# Adrenal gland lipids in Fads2 knockout versus wild-type male mice, positive-ion LC-MS/MS

Fads2 encodes delta-6 desaturase, the first enzyme in the pathway that converts linoleic acid toward arachidonic acid and alpha-linolenic acid toward longer omega-3 fatty acids. Adrenal glands from male Fads2 knockout and wild-type C57BL/6J mice were profiled by reversed-phase LC-MS/MS in positive-ion mode and annotated with MS-DIAL 4.

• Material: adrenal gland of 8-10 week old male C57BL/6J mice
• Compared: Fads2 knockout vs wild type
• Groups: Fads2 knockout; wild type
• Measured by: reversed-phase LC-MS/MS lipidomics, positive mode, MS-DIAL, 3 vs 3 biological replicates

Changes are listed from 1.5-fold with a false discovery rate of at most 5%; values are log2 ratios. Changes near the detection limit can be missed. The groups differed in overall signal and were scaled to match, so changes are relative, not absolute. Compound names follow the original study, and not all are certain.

Of 797 compounds compared, 10 were higher and 7 lower in “Fads2 knockout” than in “wild type”.

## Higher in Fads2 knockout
PI 38:2: +4.3, 3/3 agree; PI 38:3: +4.2, 3/3 agree; PE P-16:0/20:3: +3.8, 3/3 agree; PE O-38:3: +3.7, 3/3 agree; PE P-18:0/20:3: +3.5, 3/3 agree; PI 39:3: +3.3, 3/3 agree; PE P-20:0/20:3: +3.2, 3/3 agree; PE 37:3: +3.0, 3/3 agree; PE 18:0_20:3: +3.0, 3/3 agree; PE P-18:1/20:3: +2.9, 3/3 agree.

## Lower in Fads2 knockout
PC 16:0_20:4: -3.4, 3/3 agree; PC 18:0_20:4: -3.3, 3/3 agree; PC 37:4: -3.1, 3/3 agree; LPE 20:4: -2.9, 3/3 agree; PS 18:0_20:4: -2.7, 3/3 agree; PE P-18:0/20:4: -2.6, 3/3 agree; PE P-16:0/20:4: -2.3, 3/3 agree.

PI 38:2 and PI 38:3 rise about 20-fold, and ether-linked PE species with 20:3 chains rise 8- to 14-fold. PC 16:0_20:4 and PC 18:0_20:4 fall about 10-fold. Many species are named only by total chain length and double bonds, so their exact chains are not resolved.